**BPNT2 Golgi-resident adenosine 3',5'-bisphosphate 3'-phosphatase, Equus caballus**

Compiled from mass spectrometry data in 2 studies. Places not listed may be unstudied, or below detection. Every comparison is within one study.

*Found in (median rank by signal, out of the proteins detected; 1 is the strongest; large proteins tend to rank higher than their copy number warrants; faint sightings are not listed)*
- superficial digital flexor tendon: rank 2300 of 4600 (1 study)
- articular cartilage: rank 2000 of 3000 (1 study)
- common digital extensor tendon: rank 2600 of 3800 (1 study)